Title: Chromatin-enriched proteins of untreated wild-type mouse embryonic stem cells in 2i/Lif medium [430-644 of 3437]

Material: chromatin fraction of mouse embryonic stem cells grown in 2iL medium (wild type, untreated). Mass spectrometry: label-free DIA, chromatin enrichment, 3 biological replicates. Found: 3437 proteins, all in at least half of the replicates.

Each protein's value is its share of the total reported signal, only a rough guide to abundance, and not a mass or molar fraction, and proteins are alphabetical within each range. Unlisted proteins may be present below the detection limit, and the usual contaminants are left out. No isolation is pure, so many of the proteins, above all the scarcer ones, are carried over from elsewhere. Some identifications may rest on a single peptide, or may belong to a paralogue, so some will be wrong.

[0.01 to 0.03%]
* Alpha-actinin-4 (Actn4) | annotated in: nucleus and cytoplasm
* Activity-dependent neuroprotector homeobox protein (Adnp) | annotated in: nucleus and chromosome
* 4-trimethylaminobutyraldehyde dehydrogenase (Aldh9a1) | annotated in: cytoplasm and cytosol
* Aly/REF export factor family member 1 (Alyreffm1)
* RNA helicase aquarius (Aqr) | annotated in: nucleus and nucleoplasm
* Arginine and glutamate-rich protein 1 (Arglu1) | annotated in: nucleus and chromosome
* AT-rich interactive domain-containing protein 1A (Arid1a) | annotated in: nucleus
* AT-rich interactive domain-containing protein 5B (Arid5b) | annotated in: nucleus
* Splicing regulator ARVCF (Arvcf) | annotated in: cell junction and adherens junction
* Set1/Ash2 histone methyltransferase complex subunit ASH2 (Ash2l) | annotated in: nucleus
* ATP synthase F(1) complex catalytic subunit beta, mitochondrial (Atp5f1b) | annotated in: mitochondrion
* Aurora kinase B (Aurkb) | annotated in: nucleus and chromosome
* Barrier-to-autointegration factor (Banf1) | annotated in: nucleus and chromosome
* Bromodomain adjacent to zinc finger domain protein 1A (Baz1a) | annotated in: nucleus
* Bromodomain PHD finger transcription factor (Bptf)
* Bromodomain-containing protein 2 (Brd2) | annotated in: nucleus and chromosome
* Bromodomain-containing protein 4 (Brd4) | annotated in: nucleus and chromosome
* Ribosome biogenesis protein BRX1 homolog (Brix1) | annotated in: nucleus and nucleolus
* Bromodomain and WD repeat-containing protein 1 (Brwd1) | annotated in: cytoplasm and nucleus
* Mitotic checkpoint protein BUB3 (Bub3) | annotated in: nucleus and chromosome
* Complement component 1 Q subcomponent-binding protein, mitochondrial (C1qbp) | annotated in: mitochondrion and nucleus
* F-actin-capping protein subunit beta (Capzb) | annotated in: cytoplasm and cytoskeleton
* Coiled-coil domain-containing protein 137 (Ccdc137) | annotated in: chromosome
* Sororin (Cdca5) | annotated in: nucleus and chromosome
* Cell division cycle-associated protein 7 (Cdca7) | annotated in: nucleus and cytoplasm
* Histone H3-like centromeric protein A (Cenpa) | annotated in: nucleus and chromosome
* Centromere protein I (Cenpi) | annotated in: nucleus and chromosome
* Chromodomain-helicase-DNA-binding protein 1 (Chd1) | annotated in: nucleus and cytoplasm
* Cytoskeleton-associated protein 2 (Ckap2) | annotated in: cytoplasm and cytoskeleton
* Creatine kinase B-type (Ckb) | annotated in: cytoplasm and cytosol
* Cleavage and polyadenylation specificity factor subunit 3 (Cpsf3) | annotated in: nucleus
* Cleavage and polyadenylation specificity factor subunit 6 (Cpsf6) | annotated in: nucleus and nucleoplasm
* Cyclic AMP-responsive element-binding protein 1 (Creb1) | annotated in: nucleus
* CTD small phosphatase-like protein 2 (Ctdspl2)
* Catenin alpha-1 (Ctnna1) | annotated in: cytoplasm and cytoskeleton
* Cullin-4B (Cul4b) | annotated in: cytoplasm and nucleus
* Probable ATP-dependent RNA helicase DDX17 (Ddx17) | annotated in: nucleus and nucleolus
* Probable ATP-dependent RNA helicase DDX23 (Ddx23)
* ATP-dependent RNA helicase DHX33 (Dhx33) | annotated in: nucleus and nucleolus
* Dimethyladenosine transferase (Dimt1) | annotated in: nucleus and nucleoplasm
* DnaJ homolog subfamily B member 6 (Dnajb6) | annotated in: cytoplasm and perinuclear region
* DNA (cytosine-5)-methyltransferase 3A (Dnmt3a) | annotated in: nucleus and chromosome
* Dr1-associated corepressor (Drap1) | annotated in: nucleus
* Desmoplakin (Dsp) | annotated in: cell junction and desmosome
* Eukaryotic translation initiation factor 2 subunit 2 (Eif2s2) | annotated in: cytoplasm and cytosol
* Eukaryotic translation initiation factor 3 subunit D (Eif3d) | annotated in: cytoplasm
* Eukaryotic translation initiation factor 5B (Eif5b) | annotated in: cytoplasm
* Elongator complex protein 3 (Elp3) | annotated in: cytoplasm and nucleus
* ESF1 homolog (Esf1) | annotated in: nucleus and nucleolus
* Exosome complex component MTR3 (Exosc6) | annotated in: cytoplasm and nucleus
* Protein FRG1 (Frg1) | annotated in: nucleus and cajal body
* 40S small subunit processome assembly factor 1 (Fsaf1) | annotated in: chromosome and nucleus
* Fascin (Fscn1) | annotated in: cytoplasm and cytosol
* RNA-binding protein FXR1 (Fxr1) | annotated in: cytoplasm and cytoplasmic ribonucleoprotein granule
* Transcriptional repressor p66 alpha (Gatad2a) | annotated in: nucleus and chromosome
* Nucleolar GTP-binding protein 2 (Gnl2) | annotated in: nucleus and nucleolus
* G patch domain-containing protein 4 (Gpatch4)
* Glutamate-rich WD repeat-containing protein 1 (Grwd1) | annotated in: nucleus and nucleolus
* Histone H3.3C (H3-5/H3c1/H3c2/…) | annotated in: nucleus and chromosome
* Host cell factor 1 (Hcfc1) | annotated in: nucleus and cytoplasm
* Histone deacetylase 2 (Hdac2) | annotated in: nucleus and cytoplasm
* Heterogeneous nuclear ribonucleoprotein A0 (Hnrnpa0) | annotated in: nucleus
* Heterogeneous nuclear ribonucleoprotein F (Hnrnpf) | annotated in: nucleus and nucleoplasm
* Heat shock protein HSP 90-alpha (Hsp90aa1) | annotated in: nucleus and cytoplasm
* Endoplasmin (Hsp90b1) | annotated in: endoplasmic reticulum and sarcoplasmic reticulum lumen
* Insulin-like growth factor 2 mRNA-binding protein 2 (Igf2bp2) | annotated in: nucleus and cytoplasm
* Protein Red (Ik) | annotated in: nucleus and nucleoplasm
* Histone acetyltransferase KAT6B (Kat6b) | annotated in: nucleus
* Histone acetyltransferase KAT7 (Kat7) | annotated in: nucleus and chromosome
* Lysine-specific histone demethylase 1A (Kdm1a) | annotated in: nucleus and chromosome
* Kinesin-like protein KIF20B (Kif20b) | annotated in: nucleus and cytoplasm
* Kinesin-like protein KIF2C (Kif2c) | annotated in: cytoplasm and cytoskeleton
* Histone-lysine N-methyltransferase 2B (Kmt2b) | annotated in: nucleus
* Lysine-rich nucleolar protein 1 (Knop1) | annotated in: nucleus and nucleolus
* Importin subunit alpha-4 (Kpna3) | annotated in: cytoplasm and nucleus
* Importin subunit alpha-7 (Kpna6) | annotated in: cytoplasm
* Keratin, type I cytoskeletal 18 (Krt18) | annotated in: nucleus and cytoplasm
* Keratin, type II cytoskeletal 8 (Krt8) | annotated in: cytoplasm and nucleus
* Lethal(3)malignant brain tumor-like protein 2 (L3mbtl2) | annotated in: nucleus
* Ribosomal biogenesis protein LAS1L (Las1l) | annotated in: nucleus and nucleolus
* LINE-1 retrotransposable element ORF1 protein (Lire1) | annotated in: nucleus and nucleolus
* LIM domain only 7 (Lmo7)
* Cell growth-regulating nucleolar protein (Lyar) | annotated in: nucleus and nucleolus
* Mitotic spindle assembly checkpoint protein MAD2A (Mad2l1) | annotated in: nucleus and chromosome
* MBT domain-containing protein 1 (Mbtd1) | annotated in: nucleus and chromosome
* Germinal-center associated nuclear protein (Mcm3ap) | annotated in: cytoplasm and nucleus
* DNA replication licensing factor MCM4 (Mcm4) | annotated in: nucleus and chromosome
* DNA replication licensing factor MCM6 (Mcm6) | annotated in: nucleus and chromosome
* Mediator of DNA damage checkpoint protein 1 (Mdc1) | annotated in: nucleus and chromosome
* Midasin (Mdn1)
* Menin (Men1) | annotated in: nucleus
* Methionine aminopeptidase 1 (Metap1) | annotated in: cytoplasm
* Microfibrillar-associated protein 1A (Mfap1a/Mfap1b) | annotated in: nucleus
* Mortality factor 4-like protein 1 (Morf4l1)
* MPN domain-containing protein (Mpnd)
* DNA mismatch repair protein Msh2 (Msh2) | annotated in: nucleus and chromosome
* Metastasis-associated protein MTA1 (Mta1) | annotated in: nucleus and cytoplasm
* Myeloid-associated differentiation marker (Myadm) | annotated in: membrane
* Myelin expression factor 2 (Myef2) | annotated in: nucleus
* Unconventional myosin-Ib (Myo1b)
* Unconventional myosin-Ic (Myo1c) | annotated in: cytoplasm and nucleus
* Nuclear cap-binding protein subunit 1 (Ncbp1) | annotated in: nucleus and cytoplasm
* Nuclear cap-binding protein subunit 2 (Ncbp2) | annotated in: nucleus and cytoplasm
* Nuclear receptor coactivator 5 (Ncoa5) | annotated in: nucleus
* Nucleoporin NDC1 (Ndc1) | annotated in: nucleus and nuclear pore complex
* Neurofilament medium polypeptide (Nefm) | annotated in: cytoplasm and cytoskeleton
* U3 small nucleolar RNA-associated protein NOL7 (Nol7) | annotated in: nucleus and nucleolus
* Nucleolar protein 8 (Nol8) | annotated in: nucleus and nucleolus
* Polynucleotide 5'-hydroxyl-kinase NOL9 (Nol9) | annotated in: nucleus and nucleolus
* Nuclear mitotic apparatus protein 1 (Numa1) | annotated in: nucleus and nucleoplasm
* Nuclear pore complex protein Nup214 (Nup214) | annotated in: nucleus and nuclear pore complex
* Nucleoporin NUP35 (Nup35) | annotated in: nucleus and nuclear pore complex
* Centriole and centriolar satellite protein OFD1 (Ofd1) | annotated in: cytoplasm and cytoskeleton
* UDP-N-acetylglucosamine--peptide N-acetylglucosaminyltransferase 110 kDa subunit (Ogt) | annotated in: cytoplasm and nucleus
* Origin recognition complex subunit 2 (Orc2) | annotated in: nucleus
* Origin recognition complex subunit 4 (Orc4) | annotated in: nucleus
* Proliferation-associated protein 2G4 (Pa2g4) | annotated in: cytoplasm and nucleus
* PCI domain-containing protein 2 (Pcid2) | annotated in: cytoplasm and nucleus
* Proliferating cell nuclear antigen (Pcna) | annotated in: nucleus
* Sister chromatid cohesion protein PDS5 homolog B (Pds5b) | annotated in: nucleus
* Pyruvate kinase PKM (Pkm) | annotated in: cytoplasm and nucleus
* 5'-3' exonuclease PLD3 (Pld3) | annotated in: endoplasmic reticulum and lysosome
* Pleckstrin homology domain-containing family A member 7 (Plekha7) | annotated in: cell junction and adherens junction
* Polymerase delta-interacting protein 3 (Poldip3) | annotated in: nucleus and cytoplasm
* DNA-directed RNA polymerase I subunit RPA2 (Polr1b) | annotated in: nucleus and nucleolus
* DNA-directed RNA polymerase I subunit RPA34 (Polr1g) | annotated in: nucleus and nucleolus
* Nuclear envelope pore membrane protein POM 121 (Pom121) | annotated in: nucleus and nuclear pore complex
* POU domain, class 5, transcription factor 1 (Pou5f1) | annotated in: cytoplasm and nucleus
* Peptidyl-prolyl cis-trans isomerase A (Ppia) | annotated in: cytoplasm and secreted
* Peptidyl-prolyl cis-trans isomerase G (Ppig) | annotated in: nucleus
* Serine/threonine-protein phosphatase 2B catalytic subunit beta isoform (Ppp3cb/Ppp3ca) | annotated in: cytoplasm
* PR domain zinc finger protein 2 (Prdm2)
* U4/U6 small nuclear ribonucleoprotein Prp3 (Prpf3) | annotated in: nucleus
* Pre-mRNA-splicing factor 38A (Prpf38a) | annotated in: nucleus
* Pre-mRNA-processing factor 6 (Prpf6) | annotated in: nucleus and nucleoplasm
* trypsin (Prss3b)
* Periodic tryptophan protein 1 homolog (Pwp1) | annotated in: nucleus and nucleolus
* PWWP domain-containing DNA repair factor 3A (Pwwp3a) | annotated in: nucleus
* UPF0688 protein C1orf174 homolog (Q80WR5) | annotated in: nucleus
* Ras-related protein Rab-10 (Rab10) | annotated in: cytoplasmic vesicle membrane and Golgi
* Rac GTPase-activating protein 1 (Racgap1) | annotated in: nucleus and cytoplasm
* Retinoblastoma-binding protein 5 (Rbbp5) | annotated in: nucleus
* RNA-binding protein 10 (Rbm10) | annotated in: nucleus
* RNA-binding protein 25 (Rbm25) | annotated in: nucleus and cytoplasm
* Recombining binding protein suppressor of hairless (Rbpj) | annotated in: nucleus and cytoplasm
* RNA-binding protein with multiple splicing (Rbpms) | annotated in: nucleus and cytoplasm
* Replication factor C subunit 2 (Rfc2) | annotated in: nucleus
* Replication factor C subunit 3 (Rfc3) | annotated in: nucleus
* Replication factor C subunit 5 (Rfc5) | annotated in: nucleus
* E3 ubiquitin-protein ligase RING2 (Rnf2) | annotated in: nucleus and cytoplasm
* Large ribosomal subunit protein eL20 (Rpl18a) | annotated in: cytoplasm
* Small ribosomal subunit protein eS27 (Rps27) | annotated in: cytoplasm and nucleus
* RRP15-like protein (Rrp15)
* SAP domain-containing ribonucleoprotein (Sarnp) | annotated in: nucleus
* U4/U6.U5 tri-snRNP-associated protein 1 (Sart1) | annotated in: nucleus
* Scm polycomb group protein like 2 (Scml2)
* Protein SDA1 homolog (Sdad1) | annotated in: nucleus and nucleolus
* Protein SEC13 homolog (Sec13) | annotated in: cytoplasmic vesicle and copii-coated vesicle membrane
* Sentrin-specific protease 1 (Senp1) | annotated in: nucleus and cytoplasm
* Splicing factor 3A subunit 1 (Sf3a1) | annotated in: nucleus
* Splicing factor 3B subunit 6 (Sf3b6) | annotated in: nucleus
* Shugoshin 1 (Sgo1) | annotated in: nucleus and chromosome
* ADP/ATP translocase 1 (Slc25a4) | annotated in: mitochondrion and membrane
* Ribosome biogenesis protein SLX9 homolog (Slx9) | annotated in: nucleus and nucleolus
* SWI/SNF complex subunit SMARCC1 (Smarcc1) | annotated in: nucleus and cytoplasm
* SWI/SNF-related matrix-associated actin-dependent regulator of chromatin subfamily D member 1 (Smarcd1) | annotated in: nucleus
* U1 small nuclear ribonucleoprotein A (Snrpa) | annotated in: nucleus
* U2 small nuclear ribonucleoprotein B'' (Snrpb2) | annotated in: nucleus
* Small nuclear ribonucleoprotein F (Snrpf) | annotated in: cytoplasm and cytosol
* Spectrin alpha chain, non-erythrocytic 1 (Sptan1) | annotated in: cytoplasm and cytoskeleton
* Serum response factor-binding protein 1 (Srfbp1) | annotated in: cytoplasm and perinuclear region
* Serine/arginine repetitive matrix protein 2 (Srrm2) | annotated in: nucleus
* Serine/arginine-rich splicing factor 9 (Srsf9) | annotated in: nucleus
* SUN domain-containing protein 1 (Sun1) | annotated in: nucleus and cytoplasmic vesicle
* Transcription elongation factor SPT5 (Supt5h) | annotated in: nucleus
* Histone-lysine N-methyltransferase SUV39H2 (Suv39h2) | annotated in: nucleus and chromosome
* Protein TASOR (Tasor) | annotated in: nucleus and chromosome
* T-box transcription factor TBX3 (Tbx3) | annotated in: nucleus
* L-threonine 3-dehydrogenase, mitochondrial (Tdh) | annotated in: mitochondrion
* Telomeric repeat-binding factor 1 (Terf1) | annotated in: nucleus and chromosome
* Testis-expressed protein 10 (Tex10) | annotated in: nucleus and nucleolus
* Transcription factor A, mitochondrial (Tfam) | annotated in: mitochondrion and nucleus
* THO complex subunit 2 (Thoc2) | annotated in: nucleus and cytoplasm
* THO complex subunit 6 homolog (Thoc6) | annotated in: nucleus
* Nucleolysin TIAR (Tial1) | annotated in: nucleus and cytoplasm
* Transmembrane protein 43 (Tmem43) | annotated in: endoplasmic reticulum and nucleus
* DNA topoisomerase 2-beta (Top2b) | annotated in: nucleus and nucleolus
* Transformer-2 protein homolog alpha (Tra2a) | annotated in: nucleus
* Tubulin alpha-4A chain (Tuba4a) | annotated in: cytoplasm and cytoskeleton
* Tubulin beta-2B chain (Tubb2b) | annotated in: cytoplasm and cytoskeleton
* Tubulin beta-4B chain (Tubb4b) | annotated in: cytoplasm and cytoskeleton
* Splicing factor U2AF 35 kDa subunit (U2af1) | annotated in: nucleus
* U2 snRNP-associated SURP motif-containing protein (U2surp) | annotated in: nucleus
* E3 ubiquitin-protein ligase UHRF1 (Uhrf1) | annotated in: nucleus
* Undifferentiated embryonic cell transcription factor 1 (Utf1) | annotated in: nucleus
* Probable U3 small nucleolar RNA-associated protein 11 (Utp11) | annotated in: nucleus and nucleolus
* U3 small nucleolar RNA-associated protein 25 homolog (Utp25) | annotated in: nucleus and nucleolus
* Something about silencing protein 10 (Utp3) | annotated in: nucleus and nucleolus
* Non-selective voltage-gated ion channel VDAC1 (Vdac1) | annotated in: mitochondrion and cell membrane
* Protein virilizer homolog (Virma) | annotated in: nucleus and nucleoplasm
* Vacuolar protein sorting-associated protein 4B (Vps4b) | annotated in: late endosome membrane
* Serine/threonine-protein kinase VRK3 (Vrk3) | annotated in: nucleus and cytoplasm
* Protein Wiz (Wiz) | annotated in: nucleus
* DNA repair protein XRCC1 (Xrcc1) | annotated in: nucleus and chromosome
* X-ray repair cross-complementing protein 6 (Xrcc6) | annotated in: nucleus and chromosome
* 5'-3' exoribonuclease 2 (Xrn2) | annotated in: nucleus and nucleolus
* Zinc finger and BTB domain containing 10 (Zbtb10)
* Zinc finger and BTB domain-containing protein 44 (Zbtb44) | annotated in: nucleus
* Zinc finger CCCH domain-containing protein 11A (Zc3h11a) | annotated in: nucleus
* Zinc finger X-chromosomal protein (Zfx) | annotated in: nucleus
* BUB3-interacting and GLEBS motif-containing protein ZNF207 (Znf207) | annotated in: nucleus and chromosome
* Zinc finger protein 219 (Znf219) | annotated in: nucleus
* Zinc finger protein 281 (Znf281) | annotated in: nucleus
* Zinc finger protein 296 (Znf296) | annotated in: nucleus
* Zinc finger and SCAN domain-containing protein 10 (Zscan10) | annotated in: nucleus